== Elp3 (Elongator complex protein 3), Rattus norvegicus ==

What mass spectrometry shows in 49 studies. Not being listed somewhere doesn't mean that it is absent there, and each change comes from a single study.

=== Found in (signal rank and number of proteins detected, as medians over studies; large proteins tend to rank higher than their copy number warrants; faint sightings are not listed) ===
- thymus: #760 of 3800 (1 study)
- heart primordium: #1200 of 7200 (1 study)
- astrocytes: #950 of 3700 (1 study)
- primitive heart tube: #1400 of 7100 (1 study)
- INS-1E cells: #1900 of 10000 (1 study)
- medial amygdala: #1400 of 4500 (1 study)
- neurointermediate lobe of pituitary: #1800 of 7000 (1 study)
- brain: #1700 of 5700 (2 studies, 1400 to 1900)
- R28 cells: #1700 of 4200 (1 study)
- Sertoli cells: #1800 of 4400 (1 study)
- ovary: #1400 of 2400 (1 study)
- prostate: #1800 of 3900 (1 study)
- left atrium: #2200 of 5600 (1 study)
- cortical neurons: #2000 of 4700 (1 study)
- right atrium: #2200 of 5700 (1 study)
- RCS cells: #1700 of 3400 (1 study)
- frontal cortex: #2200 of 5800 (2 studies, 2000 to 2400)
- medial prefrontal cortex: #2000 of 4500 (1 study)
- right ventricle: #2200 of 5300 (1 study)
- cardiomyocytes: #2000 of 4200 (2 studies, 1700 to 2300)
- glomerulus: #2400 of 6200 (1 study)
- left ventricle: #2400 of 5400 (1 study)
- oligodendrocyte precursor cells: #1900 of 3400 (1 study)
- nucleus accumbens: #2500 of 5900 (2 studies, 2200 to 2800)
- trigeminal ganglion: #2300 of 4800 (1 study)
- cardiomyocyte-neuron co-culture: #1700 of 2500 (1 study)
- heart left ventricle: #2100 of 3900 (1 study)
- spinal cord: #2700 of 6700 (2 studies, 2100 to 3400)
- cultured neuronal cells: #2700 of 6300 (1 study)
- heart: #2300 of 4500 (4 studies, 2100 to 2700)
- INS-1 cells: #2500 of 5000 (1 study)
- hippocampus: #2400 of 4800 (7 studies, 1800 to 2800)
- NR8383 cells: #2700 of 6000 (1 study)
- submandibular gland: #2400 of 4700 (1 study)
- spermatids: #2500 of 4200 (1 study)
- neocortex: #2200 of 3300 (1 study)
- cerebellum molecular layer: #2800 of 5100 (1 study)
- spermatocytes: #2600 of 4300 (1 study)
- PC12 cells: #2500 of 3900 (1 study)
- kidney tubules: #3200 of 5900 (1 study)
- cerebellar white matter: #3000 of 4900 (1 study)
- bone marrow mesenchymal stromal cells: #4300 of 7300 (1 study)
- testis: #3800 of 5600 (1 study)

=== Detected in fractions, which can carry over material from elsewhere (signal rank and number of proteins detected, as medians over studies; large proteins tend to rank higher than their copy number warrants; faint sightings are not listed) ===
- liver, microsomes: #800 of 5400 (1 study)
- INS-1E cells, cytoplasm: #1000 of 6800 (1 study)
- brain, synaptic vesicles: #760 of 3200 (1 study)

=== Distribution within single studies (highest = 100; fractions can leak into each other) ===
- fractions of INS-1E cells: cytoplasm 100, whole 35, membranes 14, nucleus 6

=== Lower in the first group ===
- angiotumoroids of primary rat breast tumor cells co-cultured with adipose-derived microvascular fragments in low-attachment culture vs spheroids of rat adipose-derived microvascular fragments grown in low-attachment culture; angiotumoroid (tumor cells plus microvascular fragments) vs microvascular fragment spheroid: quantified only in MVF spheroid (n=4)

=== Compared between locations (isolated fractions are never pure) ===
- Rattus norvegicus; cardiac fibroblasts vs cardiomyocytes: 2.3-fold lower (n=3)
- Rattus norvegicus INS-1E cells; cytoplasm vs total lysate: 2.1-fold higher (n=3)
- Rattus norvegicus INS-1E cells; membrane fraction vs total lysate: 3.1-fold lower (n=3)
- Rattus norvegicus INS-1E cells; nucleus vs total lysate: 5.5-fold lower (n=3)